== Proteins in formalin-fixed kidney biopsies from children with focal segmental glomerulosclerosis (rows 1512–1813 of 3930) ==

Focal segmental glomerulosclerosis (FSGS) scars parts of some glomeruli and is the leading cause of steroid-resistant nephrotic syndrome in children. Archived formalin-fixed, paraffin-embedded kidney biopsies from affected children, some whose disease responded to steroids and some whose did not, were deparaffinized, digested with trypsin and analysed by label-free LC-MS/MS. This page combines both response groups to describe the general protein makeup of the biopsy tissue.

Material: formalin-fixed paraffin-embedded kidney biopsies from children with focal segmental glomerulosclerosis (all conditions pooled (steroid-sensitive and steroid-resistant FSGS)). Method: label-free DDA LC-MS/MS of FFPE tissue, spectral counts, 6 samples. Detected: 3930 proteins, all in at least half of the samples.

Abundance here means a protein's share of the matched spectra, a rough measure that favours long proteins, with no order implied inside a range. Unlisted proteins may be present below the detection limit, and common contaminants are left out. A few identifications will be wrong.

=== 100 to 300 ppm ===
ABCB8 (Mitochondrial potassium channel ATP-binding subunit) [Q9NUT2]; ABCC4 (ATP-binding cassette sub-family C member 4) [O15439]; ABCC6 (ATP-binding cassette sub-family C member 6) [O95255]; ABCF1 (ATP-binding cassette sub-family F member 1) [Q8NE71]; ABHD16A (Phosphatidylserine lipase ABHD16A) [O95870]; ABHD6 (Monoacylglycerol lipase ABHD6) [Q9BV23]; ACADL (Long-chain specific acyl-CoA dehydrogenase, mitochondrial) [P28330]; ACBD3 (Golgi resident protein GCP60) [Q9H3P7]; ACOX3 (Peroxisomal acyl-coenzyme A oxidase 3) [O15254]; ACP1 (Low molecular weight phosphotyrosine protein phosphatase) [P24666]; ACP2 (Lysosomal acid phosphatase) [P11117]; ACSL4 (Long-chain-fatty-acid--CoA ligase 4) [O60488]; ADAM10 (Disintegrin and metalloproteinase domain-containing protein 10) [O14672].
ADAR (Double-stranded RNA-specific adenosine deaminase) [P55265]; ADH6 (Alcohol dehydrogenase 6) [P28332]; ADSL (Adenylosuccinate lyase) [P30566]; ADSS2 (Adenylosuccinate synthetase isozyme 2) [P30520]; AGPS (Alkyldihydroxyacetonephosphate synthase, peroxisomal) [O00116]; AHSG (Alpha-2-HS-glycoprotein) [P02765]; AIMP2 (Aminoacyl tRNA synthase complex-interacting multifunctional protein 2) [Q13155]; ALYREF (THO complex subunit 4) [Q86V81]; ANP32E (Acidic leucine-rich nuclear phosphoprotein 32 family member E) [Q9BTT0]; ANXA13 (Annexin A13) [P27216]; AP2S1 (AP-2 complex subunit sigma) [P53680]; APOD (Apolipoprotein D) [P05090]; APOOL (MICOS complex subunit MIC27) [Q6UXV4].
AQP1 (Aquaporin-1) [P29972]; ARFGAP2 (ADP-ribosylation factor GTPase-activating protein 2) [Q8N6H7]; ARFGEF1 (Brefeldin A-inhibited guanine nucleotide-exchange protein 1) [Q9Y6D6]; ARHGEF10L (Rho guanine nucleotide exchange factor 10-like protein) [Q9HCE6]; ARHGEF12 (Rho guanine nucleotide exchange factor 12) [Q9NZN5]; ARL1 (ADP-ribosylation factor-like protein 1) [P40616]; ARL3 (ADP-ribosylation factor-like protein 3) [P36405]; ARPC3 (Actin-related protein 2/3 complex subunit 3) [O15145]; ARSB (Arylsulfatase B) [P15848]; ATP5ME (ATP synthase F(0) complex subunit e, mitochondrial) [P56385]; ATP6V0A4 (V-type proton ATPase 116 kDa subunit a 4) [Q9HBG4]; ATP6V1G1 (V-type proton ATPase subunit G 1) [O75348]; ATPAF2 (ATP synthase mitochondrial F1 complex assembly factor 2) [Q8N5M1].
BANF1 (Barrier-to-autointegration factor) [O75531]; BCAP31 (B-cell receptor-associated protein 31) [P51572]; BZW1 (eIF5-mimic protein 2) [Q7L1Q6]; C4BPA (C4b-binding protein alpha chain) [P04003]; CA12 (Carbonic anhydrase 12) [O43570]; CCDC47 (PAT complex subunit CCDC47) [Q96A33]; CDC5L (Cell division cycle 5-like protein) [Q99459]; CDC73 (Parafibromin) [Q6P1J9]; CDIPT (CDP-diacylglycerol--inositol 3-phosphatidyltransferase) [O14735]; CDK5RAP3 (CDK5 regulatory subunit-associated protein 3) [Q96JB5]; CIRBP (Cold-inducible RNA-binding protein) [Q14011]; CKMT2 (Creatine kinase S-type, mitochondrial) [P17540]; CLPB (Mitochondrial disaggregase) [Q9H078].
COL4A4 (Collagen alpha-4(IV) chain) [P53420]; COLGALT1 (Procollagen galactosyltransferase 1) [Q8NBJ5]; COMMD3 (COMM domain-containing protein 3) [Q9UBI1]; COMMD5 (COMM domain-containing protein 5) [Q9GZQ3]; COMMD9 (COMM domain-containing protein 9) [Q9P000]; COPS4 (COP9 signalosome complex subunit 4) [Q9BT78]; COPS8 (COP9 signalosome complex subunit 8) [Q99627]; COPZ1 (Coatomer subunit zeta-1) [P61923]; COQ5 (2-methoxy-6-polyprenyl-1,4-benzoquinol methylase, mitochondrial) [Q5HYK3]; CORO7 (Coronin-7) [P57737]; CPPED1 (Serine/threonine-protein phosphatase CPPED1) [Q9BRF8]; CRIP2 (Cysteine-rich protein 2) [P52943]; CRK (Adapter molecule crk) [P46108].
CRYAA (Alpha-crystallin A chain) [P02489]; CSRP2 (Cysteine and glycine-rich protein 2) [Q16527]; CTSA (Lysosomal protective protein) [P10619]; CTSZ (Cathepsin Z) [Q9UBR2]; CUL4A (Cullin-4A) [Q13619]; CYB5B (Cytochrome b5 type B) [O43169]; CYP20A1 (Cytochrome P450 20A1) [Q6UW02]; CYRIB (CYFIP-related Rac1 interactor B) [Q9NUQ9]; D2HGDH (D-2-hydroxyglutarate dehydrogenase, mitochondrial) [Q8N465]; DAG1 (Dystroglycan 1) [Q14118]; DBN1 (Drebrin) [Q16643]; DCTN4 (Dynactin subunit 4) [Q9UJW0]; DHODH (Dihydroorotate dehydrogenase (quinone), mitochondrial) [Q02127].
DHX30 (ATP-dependent RNA helicase DHX30) [Q7L2E3]; DIABLO (Diablo IAP-binding mitochondrial protein) [Q9NR28]; DNAJA1 (DnaJ homolog subfamily A member 1) [P31689]; DPP7 (Dipeptidyl peptidase 2) [Q9UHL4]; DRG2 (Developmentally-regulated GTP-binding protein 2) [P55039]; DYNLRB1 (Dynein light chain roadblock-type 1) [Q9NP97]; EBNA1BP2 (Probable rRNA-processing protein EBP2) [Q99848]; EIF1 (Eukaryotic translation initiation factor 1) [P41567]; EIF2AK2 (Interferon-induced, double-stranded RNA-activated protein kinase) [P19525]; EIF2B5 (Translation initiation factor eIF2B subunit epsilon) [Q13144]; EIF4H (Eukaryotic translation initiation factor 4H) [Q15056]; EIF5 (Eukaryotic translation initiation factor 5) [P55010]; ELP3 (Elongator complex protein 3) [Q9H9T3].
ENDOD1 (Endonuclease domain-containing 1 protein) [O94919]; ENOSF1 (Mitochondrial enolase superfamily member 1) [Q7L5Y1]; EPN1 (Epsin-1) [Q9Y6I3]; ERGIC1 (Endoplasmic reticulum-Golgi intermediate compartment protein 1) [Q969X5]; ERO1A (ERO1-like protein alpha) [Q96HE7]; FAAH (Fatty-acid amide hydrolase 1) [O00519]; FGGY (FGGY carbohydrate kinase domain-containing protein) [Q96C11]; FHL1 (Four and a half LIM domains protein 1) [Q13642]; GALNS (N-acetylgalactosamine-6-sulfatase) [P34059]; GCA (Grancalcin) [P28676]; GFUS (GDP-L-fucose synthase) [Q13630]; GGACT (Gamma-glutamylaminecyclotransferase) [Q9BVM4]; GLO1 (Lactoylglutathione lyase) [Q04760].
GLRX3 (Glutaredoxin-3) [O76003]; GLYR1 (Cytokine-like nuclear factor N-PAC) [Q49A26]; GNL1 (Guanine nucleotide-binding protein-like 1) [P36915]; GPD1L (Glycerol-3-phosphate dehydrogenase 1-like protein) [Q8N335]; GSTM2 (Glutathione S-transferase Mu 2) [P28161]; GSTZ1 (Maleylacetoacetate isomerase) [O43708]; H1-5 (Histone H1.5) [P16401]; H2BC26 (Histone H2B type 3-B) [Q8N257]; HDHD5 (Haloacid dehalogenase-like hydrolase domain-containing 5) [Q9BXW7]; HLA-B (HLA class I histocompatibility antigen, B alpha chain) [P01889]; HMGCS2 (Hydroxymethylglutaryl-CoA synthase, mitochondrial) [P54868]; HMOX2 (Heme oxygenase 2) [P30519]; HP (Haptoglobin) [P00738].
HPRT1 (Hypoxanthine-guanine phosphoribosyltransferase) [P00492]; HSPA4L (Heat shock 70 kDa protein 4L) [O95757]; IGLL5 (Immunoglobulin lambda-like polypeptide 5) [B9A064]; ISCA2 (Iron-sulfur cluster assembly 2 homolog, mitochondrial) [Q86U28]; IST1 (IST1 homolog) [P53990]; ITGA2 (Integrin alpha-2) [P17301]; ITIH5 (Inter-alpha-trypsin inhibitor heavy chain H5) [Q86UX2]; KANK2 (KN motif and ankyrin repeat domain-containing protein 2) [Q63ZY3]; L3HYPDH (Trans-3-hydroxy-L-proline dehydratase) [Q96EM0]; LAMA4 (Laminin subunit alpha-4) [Q16363]; LAMP1 (Lysosome-associated membrane glycoprotein 1) [P11279]; LANCL1 (Glutathione S-transferase LANCL1) [O43813]; LARP1 (La-related protein 1) [Q6PKG0].
LGMN (Legumain) [Q99538]; LHPP (Phospholysine phosphohistidine inorganic pyrophosphate phosphatase) [Q9H008]; LIMS1 (LIM and senescent cell antigen-like-containing domain protein 1) [P48059]; LMO7 (LIM domain only protein 7) [Q8WWI1]; LRATD2 (Protein LRATD2) [Q96KN1]; LRRC40 (Leucine-rich repeat-containing protein 40) [Q9H9A6]; LRRC59 (Leucine-rich repeat-containing protein 59) [Q96AG4]; LSM3 (U6 snRNA-associated Sm-like protein LSm3) [P62310]; LTBP4 (Latent-transforming growth factor beta-binding protein 4) [Q8N2S1]; LYPLA1 (Acyl-protein thioesterase 1) [O75608]; MAN2B1 (Lysosomal alpha-mannosidase) [O00754]; MAP2K2 (Dual specificity mitogen-activated protein kinase kinase 2) [P36507]; MAP7 (Ensconsin) [Q14244].
MAPRE1 (Microtubule-associated protein RP/EB family member 1) [Q15691]; MCU (Calcium uniporter protein, mitochondrial) [Q8NE86]; MFGE8 (Lactadherin) [Q08431]; MGST3 (Glutathione S-transferase 3, mitochondrial) [O14880]; MIA3 (Transport and Golgi organization protein 1 homolog) [Q5JRA6]; MIX23 (Protein MIX23) [Q4VC31]; MON2 (Protein MON2 homolog) [Q7Z3U7]; MOV10 (Helicase MOV-10) [Q9HCE1]; MPP1 (55 kDa erythrocyte membrane protein) [Q00013]; MRE11 (Double-strand break repair protein MRE11) [P49959]; MROH1 (Maestro heat-like repeat-containing protein family member 1) [Q8NDA8]; MRPL12 (Large ribosomal subunit protein bL12m) [P52815]; MRPL13 (Large ribosomal subunit protein uL13m) [Q9BYD1].
MRPS23 (Small ribosomal subunit protein mS23) [Q9Y3D9]; MRPS31 (Small ribosomal subunit protein mS31) [Q92665]; MRPS34 (Small ribosomal subunit protein mS34) [P82930]; MRPS7 (Small ribosomal subunit protein uS7m) [Q9Y2R9]; MRPS9 (Small ribosomal subunit protein uS9m) [P82933]; MT-ND1 (NADH-ubiquinone oxidoreductase chain 1) [P03886]; MT-ND4 (NADH-ubiquinone oxidoreductase chain 4) [P03905]; MTAP (S-methyl-5'-thioadenosine phosphorylase) [Q13126]; MTHFS (5-formyltetrahydrofolate cyclo-ligase) [P49914]; MTM1 (Myotubularin) [Q13496]; MTREX (Exosome RNA helicase MTR4) [P42285]; MYG1 (MYG1 exonuclease) [Q9HB07]; MYL9 (Myosin regulatory light polypeptide 9) [P24844].
NANS (N-acetylneuraminate-9-phosphate synthase) [Q9NR45]; NAXE (NAD(P)H-hydrate epimerase) [Q8NCW5]; NCSTN (Nicastrin) [Q92542]; NDUFB10 (NADH dehydrogenase [ubiquinone] 1 beta subcomplex subunit 10) [O96000]; NDUFS6 (NADH dehydrogenase [ubiquinone] iron-sulfur protein 6, mitochondrial) [O75380]; NFU1 (NFU1 iron-sulfur cluster scaffold homolog, mitochondrial) [Q9UMS0]; NPEPL1 (Probable aminopeptidase NPEPL1) [Q8NDH3]; NRAS (GTPase NRas) [P01111]; NUDT19 (Acyl-coenzyme A diphosphatase NUDT19) [A8MXV4]; OCIAD2 (OCIA domain-containing protein 2) [Q56VL3]; ORM1 (Alpha-1-acid glycoprotein 1) [P02763]; PAFAH1B1 (Platelet-activating factor acetylhydrolase IB subunit beta) [P43034]; PDLIM7 (PDZ and LIM domain protein 7) [Q9NR12].
PDP1 ([Pyruvate dehydrogenase [acetyl-transferring]]-phosphatase 1, mitochondrial) [Q9P0J1]; PDXP (Chronophin) [Q96GD0]; PDZD11 (PDZ domain-containing protein 11) [Q5EBL8]; PEA15 (Astrocytic phosphoprotein PEA-15) [Q15121]; PECAM1 (Platelet endothelial cell adhesion molecule) [P16284]; PGAM5 (Serine/threonine-protein phosphatase PGAM5, mitochondrial) [Q96HS1]; PHLDB1 (Pleckstrin homology-like domain family B member 1) [Q86UU1]; PHPT1 (14 kDa phosphohistidine phosphatase) [Q9NRX4]; PHYH (Phytanoyl-CoA dioxygenase, peroxisomal) [O14832]; PHYHD1 (Phytanoyl-CoA dioxygenase domain-containing protein 1) [Q5SRE7]; PI4K2A (Phosphatidylinositol 4-kinase type 2-alpha) [Q9BTU6]; PIN1 (Peptidyl-prolyl cis-trans isomerase NIMA-interacting 1) [Q13526]; PLD3 (5'-3' exonuclease PLD3) [Q8IV08].
PLEKHA5 (Pleckstrin homology domain-containing family A member 5) [Q9HAU0]; PLPBP (Pyridoxal phosphate homeostasis protein) [O94903]; PLVAP (Plasmalemma vesicle-associated protein) [Q9BX97]; POLR2B (DNA-directed RNA polymerase II subunit RPB2) [P30876]; POTEI (POTE ankyrin domain family member I) [P0CG38]; PPP1R21 (Protein phosphatase 1 regulatory subunit 21) [Q6ZMI0]; PRCP (Lysosomal Pro-X carboxypeptidase) [P42785]; PRKAA1 (5'-AMP-activated protein kinase catalytic subunit alpha-1) [Q13131]; PRKACA (cAMP-dependent protein kinase catalytic subunit alpha) [P17612]; PRKAG1 (5'-AMP-activated protein kinase subunit gamma-1) [P54619]; PRPF19 (Pre-mRNA-processing factor 19) [Q9UMS4]; PSMA4 (Proteasome subunit alpha type-4) [P25789]; PSMB5 (Proteasome subunit beta type-5) [P28074].
PSMD12 (26S proteasome non-ATPase regulatory subunit 12) [O00232]; PSMD14 (26S proteasome non-ATPase regulatory subunit 14) [O00487]; PTGES2 (Prostaglandin E synthase 2) [Q9H7Z7]; PTPA (Serine/threonine-protein phosphatase 2A activator) [Q15257]; PXDN (Peroxidasin homolog) [Q92626]; PXMP2 (Peroxisomal membrane protein 2) [Q9NR77]; PXN (Paxillin) [P49023]; RAB18 (Ras-related protein Rab-18) [Q9NP72]; RAB3GAP2 (Rab3 GTPase-activating protein non-catalytic subunit) [Q9H2M9]; RAB5A (Ras-related protein Rab-5A) [P20339]; RABGGTA (Geranylgeranyl transferase type-2 subunit alpha) [Q92696]; RAC1 (Ras-related C3 botulinum toxin substrate 1) [P63000]; RAD50 (DNA repair protein RAD50) [Q92878].
RAI14 (Ankycorbin) [Q9P0K7]; RBM12 (RNA-binding protein 12) [Q9NTZ6]; RBP5 (Retinol-binding protein 5) [P82980]; RBPMS (RNA-binding protein with multiple splicing) [Q93062]; RETSAT (All-trans-retinol 13,14-reductase) [Q6NUM9]; RHOT1 (Mitochondrial Rho GTPase 1) [Q8IXI2]; RHOT2 (Mitochondrial Rho GTPase 2) [Q8IXI1]; RIC8A (Chaperone Ric-8A) [Q9NPQ8]; RMDN3 (Regulator of microtubule dynamics protein 3) [Q96TC7]; ROCK2 (Rho-associated protein kinase 2) [O75116]; RPL15 (Large ribosomal subunit protein eL15) [P61313]; RPL23A (Large ribosomal subunit protein uL23) [P62750]; RPL30 (Large ribosomal subunit protein eL30) [P62888].
RPL36 (Large ribosomal subunit protein eL36) [Q9Y3U8]; RPS6 (Small ribosomal subunit protein eS6) [P62753]; RPS6KA1 (Ribosomal protein S6 kinase alpha-1) [Q15418]; S100A1 (Protein S100-A1) [P23297]; S100A11 (Protein S100-A11) [P31949]; SAR1A (Small COPII coat GTPase SAR1A) [Q9NR31]; SCAMP3 (Secretory carrier-associated membrane protein 3) [O14828]; SDR39U1 (Epimerase family protein SDR39U1) [Q9NRG7]; SEC23IP (SEC23-interacting protein) [Q9Y6Y8]; SEC24A (Protein transport protein Sec24A) [O95486]; SEPHS1 (Selenide, water dikinase 1) [P49903]; SEPHS2 (Selenide, water dikinase 2) [Q99611]; SERBP1 (SERPINE1 mRNA-binding protein 1) [Q8NC51].
SERPINE2 (Glia-derived nexin) [P07093]; SETD3 (Actin-histidine N-methyltransferase) [Q86TU7]; SH3GLB2 (Endophilin-B2) [Q9NR46]; SIAE (Sialate O-acetylesterase) [Q9HAT2]; SKIC3 (Superkiller complex protein 3) [Q6PGP7]; SLC12A9 (Solute carrier family 12 member 9) [Q9BXP2]; SLC22A11 (Solute carrier family 22 member 11) [Q9NSA0]; SLC22A6 (Solute carrier family 22 member 6) [Q4U2R8]; SLC22A8 (Organic anion transporter 3) [Q8TCC7]; SMAD3 (Mothers against decapentaplegic homolog 3) [P84022]; SMARCC2 (SWI/SNF complex subunit SMARCC2) [Q8TAQ2]; SNRPA (U1 small nuclear ribonucleoprotein A) [P09012]; SNRPB (Small nuclear ribonucleoprotein-associated proteins B and B') [P14678].
SNRPE (Small nuclear ribonucleoprotein E) [P62304]; SNX30 (Sorting nexin-30) [Q5VWJ9]; SNX9 (Sorting nexin-9) [Q9Y5X1]; SPRYD4 (SPRY domain-containing protein 4) [Q8WW59]; SRPRB (Signal recognition particle receptor subunit beta) [Q9Y5M8]; SRRM1 (Serine/arginine repetitive matrix protein 1) [Q8IYB3]; SRSF7 (Serine/arginine-rich splicing factor 7) [Q16629]; SRSF9 (Serine/arginine-rich splicing factor 9) [Q13242]; SSR1 (Translocon-associated protein subunit alpha) [P43307]; SSRP1 (FACT complex subunit SSRP1) [Q08945]; STAT6 (Signal transducer and activator of transcription 6) [P42226]; STAU1 (Double-stranded RNA-binding protein Staufen homolog 1) [O95793]; STMN1 (Stathmin) [P16949].
STRAP (Serine-threonine kinase receptor-associated protein) [Q9Y3F4]; SUGCT (Succinyl-CoA:glutarate CoA-transferase) [Q9HAC7]; SULT1A1 (Sulfotransferase 1A1) [P50225]; SYNPO (Synaptopodin) [Q8N3V7]; TACO1 (Translational activator of cytochrome c oxidase 1) [Q9BSH4]; TARS2 (Threonine--tRNA ligase, mitochondrial) [Q9BW92]; TBRG4 (FAST kinase domain-containing protein 4) [Q969Z0]; TECR (Very-long-chain enoyl-CoA reductase) [Q9NZ01]; THEM6 (Protein THEM6) [Q8WUY1]; THRAP3 (Thyroid hormone receptor-associated protein 3) [Q9Y2W1]; TMEM205 (Transmembrane protein 205) [Q6UW68]; TMEM63A (Mechanosensitive cation channel TMEM63A) [O94886]; TMT1B (Thiol S-methyltransferase TMT1B) [Q6UX53].
TMX4 (Thioredoxin-related transmembrane protein 4) [Q9H1E5]; TOMM22 (Mitochondrial import receptor subunit TOM22 homolog) [Q9NS69]; TOR1AIP1 (Torsin-1A-interacting protein 1) [Q5JTV8]; TRIP6 (Thyroid receptor-interacting protein 6) [Q15654]; TTLL12 (Tubulin--tyrosine ligase-like protein 12) [Q14166]; TUBA1C (Tubulin alpha-1C chain) [Q9BQE3]; TXNRD2 (Thioredoxin reductase 2, mitochondrial) [Q9NNW7]; UAP1L1 (UDP-N-acetylhexosamine pyrophosphorylase-like protein 1) [Q3KQV9]; UBE2L3 (Ubiquitin-conjugating enzyme E2 L3) [P68036]; UBE2V1 (Ubiquitin-conjugating enzyme E2 variant 1) [Q13404]; VAPB (Vesicle-associated membrane protein-associated protein B/C) [O95292]; VPS45 (Vacuolar protein sorting-associated protein 45) [Q9NRW7]; VWA5A (von Willebrand factor A domain-containing protein 5A) [O00534].
XPO7 (Exportin-7) [Q9UIA9]; YARS2 (Tyrosine--tRNA ligase, mitochondrial) [Q9Y2Z4]; ZC3HAV1 (Zinc finger CCCH-type antiviral protein 1) [Q7Z2W4].